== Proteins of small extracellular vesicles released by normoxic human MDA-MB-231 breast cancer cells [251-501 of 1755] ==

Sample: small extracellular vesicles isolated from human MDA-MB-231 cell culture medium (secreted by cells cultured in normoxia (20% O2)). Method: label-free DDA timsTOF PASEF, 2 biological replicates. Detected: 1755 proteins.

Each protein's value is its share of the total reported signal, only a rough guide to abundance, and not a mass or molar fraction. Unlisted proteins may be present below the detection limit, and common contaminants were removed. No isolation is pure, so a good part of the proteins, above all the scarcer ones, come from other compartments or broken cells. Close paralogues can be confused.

CCN2: 550 ppm, annotated in: secreted and extracellular space; PRKDC: 540 ppm, annotated in: nucleus and nucleolus; PTK7: 540 ppm, annotated in: membrane and cell junction; LOXL2: 540 ppm, annotated in: secreted and extracellular space; HLA-C: 540 ppm, annotated in: cell membrane and endoplasmic reticulum; ATP5F1A: 540 ppm, annotated in: mitochondrion and cell membrane; PABPC1/PABPC3: 530 ppm, annotated in: cytoplasm and stress granule; SLC44A2: 520 ppm, annotated in: cell membrane and mitochondrion; PSMD2: 520 ppm; MYL6: 520 ppm.
CCT4: 520 ppm, annotated in: cytoplasm and melanosome; PSMB1: 510 ppm, annotated in: cytoplasm and nucleus; PTGFRN: 510 ppm, annotated in: endoplasmic reticulum and Golgi; GANAB: 510 ppm, annotated in: endoplasmic reticulum and Golgi; SLC25A3: 510 ppm, annotated in: mitochondrion; FSCN1: 510 ppm, annotated in: cytoplasm and cytosol; CALM3/CALM2/CALM1: 510 ppm, annotated in: cytoplasm and cytoskeleton; CD46: 500 ppm, annotated in: cytoplasmic vesicle and secretory vesicle; PTMA: 500 ppm, annotated in: nucleus; CCT5: 500 ppm, annotated in: cytoplasm and cytoskeleton.
SLC31A1: 500 ppm, annotated in: cell membrane and early endosome membrane; RUVBL2: 500 ppm, annotated in: nucleus and nucleoplasm; CORO1C: 490 ppm, annotated in: cell membrane and cell projection; H3-7: 490 ppm, annotated in: nucleus and chromosome; DNAJA2: 490 ppm, annotated in: membrane; RPL23: 490 ppm, annotated in: cytoplasm; HNRNPC/HNRNPCL4/HNRNPCL1/…: 490 ppm, annotated in: nucleus; MMP14: 480 ppm, annotated in: cell membrane and melanosome; ADAM9: 480 ppm, annotated in: cell membrane and secreted; CCT6A: 470 ppm, annotated in: cytoplasm.
GLUD1/GLUD2: 470 ppm, annotated in: mitochondrion and endoplasmic reticulum; IGF2R: 470 ppm, annotated in: Golgi and endosome membrane; CPNE3: 470 ppm, annotated in: nucleus and cytoplasm; MARCKSL1: 470 ppm, annotated in: cytoplasm and cytoskeleton; SRC: 470 ppm, annotated in: cell membrane and mitochondrion; CAP1: 460 ppm, annotated in: cell membrane; LAMB2: 460 ppm, annotated in: secreted and extracellular space; ANXA3: 460 ppm; CLTB: 450 ppm, annotated in: cytoplasmic vesicle membrane and membrane; RFTN1: 450 ppm, annotated in: cell membrane and cytoplasm.
RPL9: 440 ppm, annotated in: cytoplasm; RPL37A: 440 ppm, annotated in: cytoplasm; CDK1: 440 ppm, annotated in: nucleus and cytoplasm; RALA: 440 ppm, annotated in: cell membrane and cleavage furrow; RPL13A: 440 ppm, annotated in: cytoplasm; ALCAM: 430 ppm, annotated in: cell membrane and cell projection; TXNDC5: 430 ppm, annotated in: endoplasmic reticulum; CLU: 430 ppm, annotated in: secreted and cytoplasm; PSMB2: 430 ppm, annotated in: cytoplasm and nucleus; SRSF3: 430 ppm, annotated in: nucleus and cytoplasm.
PLEKHB2: 430 ppm, annotated in: recycling endosome membrane; YWHAQ: 420 ppm, annotated in: cytoplasm; GRB2: 420 ppm, annotated in: nucleus and cytoplasm; RRAS2: 420 ppm, annotated in: cell membrane and Golgi; ADGRE5: 420 ppm, annotated in: cell membrane and secreted; MT2A/MT1X/MT1G/…: 420 ppm; YBX1: 410 ppm, annotated in: cytoplasm and nucleus; TUFM: 410 ppm, annotated in: mitochondrion; CCT2: 410 ppm, annotated in: cytoplasm; ENPP1: 410 ppm, annotated in: cell membrane and basolateral cell membrane.
VPS4A: 410 ppm, annotated in: late endosome membrane and midbody; CAV1: 400 ppm, annotated in: Golgi and cell membrane; RPS27: 390 ppm, annotated in: cytoplasm and nucleus; SQSTM1: 390 ppm, annotated in: cytoplasmic vesicle and autophagosome; MACROH2A1: 390 ppm, annotated in: nucleus and chromosome; MAP4K4: 390 ppm, annotated in: cytoplasm; WDR1: 390 ppm, annotated in: cytoplasm and cytoskeleton; ADAM15: 390 ppm, annotated in: endomembrane system and cell junction; COPA: 390 ppm, annotated in: cytoplasm and Golgi; TOLLIP: 390 ppm, annotated in: cytoplasm and endosome.
KPNB1: 380 ppm, annotated in: cytoplasm and nucleus; LGALS1: 380 ppm, annotated in: secreted and extracellular space; IST1: 370 ppm, annotated in: cytoplasmic vesicle and cytoplasm; MYO1B: 370 ppm; HSPA4: 370 ppm, annotated in: cytoplasm; ARHGDIA: 370 ppm, annotated in: cytoplasm; EIF4A3: 360 ppm, annotated in: nucleus and cytoplasm; SERINC3: 360 ppm, annotated in: cell membrane and Golgi; SACM1L: 360 ppm, detected in 1 of 2, annotated in: endoplasmic reticulum and Golgi; NEDD4L: 350 ppm, annotated in: cytoplasm and Golgi.
MDH1: 350 ppm, annotated in: cytoplasm and cytosol; EIF2S3/EIF2S3B: 350 ppm, annotated in: cytoplasm and cytosol; MITD1: 350 ppm, annotated in: late endosome membrane and midbody; LAMC1: 350 ppm, annotated in: secreted and extracellular space; VDAC2: 340 ppm, annotated in: mitochondrion and membrane; FAU: 340 ppm, annotated in: cytoplasm and nucleus; SRGN: 340 ppm, annotated in: cytoplasmic granule and cytolytic granule; CFB: 340 ppm, annotated in: secreted and cell surface; RAB14: 340 ppm, annotated in: recycling endosome and early endosome membrane; PSMC2: 340 ppm, annotated in: cytoplasm.
PSMB7: 330 ppm, annotated in: cytoplasm and nucleus; AP2B1: 330 ppm, annotated in: cell membrane and membrane; RPS26/RPS26P11: 330 ppm, annotated in: cytoplasm and cytosol; DSTN: 330 ppm; CPNE1: 330 ppm, annotated in: nucleus and cytoplasm; RAB5C: 330 ppm, annotated in: cell membrane and early endosome membrane; MVB12A: 330 ppm, annotated in: cytoplasm and nucleus; PCBP1: 320 ppm, annotated in: nucleus and cytoplasm; RPS29: 320 ppm, annotated in: cytoplasm and cytosol; TMEM123: 320 ppm, annotated in: membrane.
AXL: 320 ppm, annotated in: cell membrane; EIF3A: 320 ppm, annotated in: cytoplasm; ACTN1: 320 ppm, annotated in: cytoplasm and cytoskeleton; PRDX4: 320 ppm, annotated in: cytoplasm and endoplasmic reticulum; KIF5B: 320 ppm, annotated in: cytoplasm and cytoskeleton; DHX9: 320 ppm, annotated in: nucleus and nucleoplasm; VDAC1: 320 ppm, annotated in: mitochondrion and cell membrane; BANF1: 310 ppm, annotated in: nucleus and chromosome; VAT1: 310 ppm, annotated in: cytoplasm and mitochondrion; GNA11: 310 ppm, annotated in: cell membrane and cytoplasm.
EIF4A1: 300 ppm, annotated in: cytoplasm and perinuclear region; TXN: 300 ppm, annotated in: nucleus and cytoplasm; OCC1: 300 ppm; APP: 300 ppm, annotated in: cell membrane and membrane; BROX: 300 ppm, annotated in: nucleus; EPRS1: 300 ppm, annotated in: cytoplasm and cytosol; RAB10: 290 ppm, annotated in: cytoplasmic vesicle membrane and Golgi; RDX: 290 ppm, annotated in: cell membrane and cytoplasm; RUVBL1: 290 ppm, annotated in: nucleus and nucleoplasm; LUC7L2: 290 ppm, annotated in: nucleus and nucleoplasm.
NDRG1: 290 ppm, annotated in: cytoplasm and cytosol; TMSB4X: 290 ppm, annotated in: cytoplasm and cytoskeleton; PSMD3: 290 ppm; NHERF2: 280 ppm, annotated in: endomembrane system and nucleus; FKBP1A: 280 ppm, annotated in: cytoplasm and cytosol; NONO: 280 ppm, annotated in: nucleus and nucleolus; COL13A1: 280 ppm, annotated in: cell membrane and postsynaptic cell membrane; FLOT1: 280 ppm, annotated in: cell membrane and endosome; CCT7: 280 ppm, annotated in: cytoplasm; SET/SETSIP: 280 ppm, annotated in: cytoplasm and cytosol.
RPLP0/RPLP0P6: 270 ppm, annotated in: nucleus and cytoplasm; NPC1: 270 ppm, annotated in: late endosome membrane and lysosome; GLG1: 270 ppm, annotated in: Golgi and cytoplasm; STOM: 270 ppm, annotated in: cell membrane and cytoplasm; SPTBN1: 270 ppm, annotated in: cytoplasm and cytoskeleton; FLOT2: 270 ppm, annotated in: cell membrane and membrane; TSPAN3: 270 ppm, annotated in: membrane; PARK7: 270 ppm, annotated in: cell membrane and cytoplasm; RPL35: 270 ppm, annotated in: cytoplasm; VAMP8: 270 ppm, annotated in: lysosome and early endosome membrane.
H2AZ2/H2AZ1: 270 ppm, annotated in: nucleus and chromosome; RHOG: 270 ppm, annotated in: cell membrane; GSTP1: 260 ppm, annotated in: cytoplasm and mitochondrion; RPS15A: 260 ppm, annotated in: cytoplasm and nucleus; VPS16: 260 ppm, annotated in: late endosome membrane and lysosome; DARS1: 260 ppm, annotated in: cytoplasm and cytosol; ALDH9A1: 260 ppm, annotated in: cytoplasm and cytosol; PSMC1: 260 ppm, annotated in: cytoplasm and nucleus; CYFIP1: 260 ppm, annotated in: cytoplasm and perinuclear region; PSMB3: 260 ppm, annotated in: cytoplasm and nucleus.
GSTO1: 260 ppm, annotated in: cytoplasm and cytosol; H1-0: 260 ppm, annotated in: nucleus and chromosome; RPL27A: 260 ppm, annotated in: cytoplasm; ITM2B: 260 ppm, annotated in: Golgi and cell membrane; EIF3B: 250 ppm, annotated in: cytoplasm and stress granule; CANX: 250 ppm, annotated in: endoplasmic reticulum and mitochondrion; SCARB1: 250 ppm, annotated in: cell membrane and membrane; RAP2B: 250 ppm, annotated in: recycling endosome membrane; PODXL: 250 ppm, annotated in: apical cell membrane and cell projection; STUB1: 250 ppm, annotated in: cytoplasm and nucleus.
RAB21: 250 ppm, annotated in: endoplasmic reticulum and Golgi; RPS12: 250 ppm, annotated in: cytoplasm and nucleus; LPAR1: 250 ppm, annotated in: cell surface and cell membrane; SNAP23: 240 ppm, annotated in: cell membrane and synapse; LCP1: 240 ppm, annotated in: cytoplasm and cytoskeleton; UBE2N: 240 ppm, annotated in: nucleus and cytoplasm; ABCE1: 240 ppm, annotated in: cytoplasm and mitochondrion; LMNA: 240 ppm, annotated in: nucleus and nucleoplasm; KIRREL1: 240 ppm, annotated in: cell membrane; SERINC1: 240 ppm, annotated in: endoplasmic reticulum.
TINAGL1: 240 ppm, annotated in: secreted; HNRNPA1/HNRNPA1L2/HNRNPA1L3: 230 ppm, annotated in: nucleus and cytoplasm; ARPC4: 230 ppm, annotated in: cytoplasm and cytoskeleton; SLC7A1: 230 ppm, annotated in: cell membrane; DSG2: 230 ppm, annotated in: cell membrane and cell junction; VPS28: 230 ppm, annotated in: cell membrane and late endosome membrane; SHMT2: 230 ppm, annotated in: mitochondrion and cytoplasm; NRP1: 230 ppm, annotated in: secreted and mitochondrion; LDLR: 230 ppm, annotated in: cell membrane and membrane; RPL23A: 230 ppm, annotated in: cytoplasm and nucleus.
SF3B3: 230 ppm, annotated in: nucleus; EIF3C/EIF3CL: 230 ppm, annotated in: cytoplasm; ARPC1B: 230 ppm, annotated in: cytoplasm and cytoskeleton; SRSF1: 230 ppm, annotated in: cytoplasm and nucleus; STX4: 230 ppm, annotated in: cell membrane and cell projection; NPTN: 230 ppm, annotated in: cell membrane and postsynaptic density; KARS1: 230 ppm, annotated in: cytoplasm and cytosol; CKAP4: 230 ppm, annotated in: endoplasmic reticulum and cell membrane; SUMO2: 220 ppm, annotated in: nucleus and pml body; TARS1: 220 ppm, annotated in: cytoplasm.
STIP1: 220 ppm, annotated in: cytoplasm and nucleus; MYH10: 220 ppm, annotated in: cell projection and lamellipodium; SERINC5: 220 ppm, annotated in: cell membrane and cytoplasm; CPNE8: 220 ppm; HNRNPH1: 220 ppm, annotated in: nucleus and nucleoplasm; NHERF1: 220 ppm, annotated in: cytoplasm and apical cell membrane; SLC25A5: 220 ppm, annotated in: mitochondrion and membrane; RALB: 210 ppm, annotated in: cell membrane and midbody; TALDO1: 210 ppm, annotated in: nucleus and cytoplasm; PLSCR1: 210 ppm, annotated in: cell membrane and nucleus.
SNRPD2: 210 ppm, annotated in: cytoplasm and cytosol; RPS25: 210 ppm, annotated in: cytoplasm; CAPZA1: 210 ppm, annotated in: cytoplasm and cytoskeleton; PGD: 210 ppm, annotated in: cytoplasm; TM9SF3: 210 ppm, annotated in: membrane; GART: 210 ppm; MDH2: 210 ppm, annotated in: mitochondrion; SOD1: 210 ppm, annotated in: cytoplasm and nucleus; F3: 200 ppm, annotated in: membrane and secreted; SYNCRIP: 200 ppm, annotated in: cytoplasm and microsome.
ZDHHC5: 200 ppm, annotated in: cell membrane and synapse; HLA-B: 200 ppm, annotated in: cell membrane and endoplasmic reticulum; SUSD3: 200 ppm, annotated in: cell membrane; IQGAP1: 200 ppm, annotated in: cell membrane and nucleus; EEF1D: 200 ppm, annotated in: nucleus; TBCA: 200 ppm, annotated in: cytoplasm and cytoskeleton; HNRNPA2B1: 200 ppm, annotated in: nucleus and nucleoplasm; ILF3: 200 ppm, annotated in: nucleus and nucleolus; CNDP2: 200 ppm, annotated in: cytoplasm; ITGB5: 200 ppm, annotated in: cell membrane.
CD47: 200 ppm, annotated in: cell membrane; SCARB2: 200 ppm, annotated in: lysosome; PEBP1: 200 ppm, annotated in: cytoplasm; PLOD1: 200 ppm, annotated in: rough endoplasmic reticulum membrane; SYNGR2: 200 ppm, annotated in: cytoplasmic vesicle membrane and cytoplasmic vesicle; PRDX6: 200 ppm, annotated in: cytoplasm and lysosome; RPS7: 200 ppm, annotated in: cytoplasm and cytoskeleton; TGFBR2: 190 ppm, detected in 1 of 2, annotated in: cell membrane and membrane raft; ITCH: 190 ppm, annotated in: cell membrane and cytoplasm; DDAH1: 190 ppm.
SCAMP4: 190 ppm, annotated in: membrane; ATP2A2: 190 ppm, annotated in: endoplasmic reticulum and sarcoplasmic reticulum membrane; CHMP2A: 190 ppm, annotated in: late endosome membrane and nucleus; PPM1F: 190 ppm; YWHAH: 190 ppm; DYSF: 190 ppm, annotated in: cell membrane and sarcolemma; KPNA2: 190 ppm, annotated in: cytoplasm and nucleus; GNA13: 190 ppm, annotated in: cell membrane and melanosome; HNRNPD: 190 ppm, annotated in: nucleus and cytoplasm; COLGALT1: 190 ppm, annotated in: endoplasmic reticulum.
ANXA7: 180 ppm; MARCKS: 180 ppm, annotated in: cell membrane and cytoplasm; SLC38A1: 180 ppm, annotated in: cell membrane; NECTIN2: 180 ppm, annotated in: cell membrane; CD58: 180 ppm, annotated in: cell membrane; LRPPRC: 180 ppm, annotated in: mitochondrion and nucleus; HSPB1: 180 ppm, annotated in: cytoplasm and nucleus; CAPN5: 180 ppm; COL12A1: 180 ppm, annotated in: secreted and extracellular space; GRN: 180 ppm, annotated in: secreted and lysosome.
STXBP3: 180 ppm, annotated in: cytoplasm and cytosol.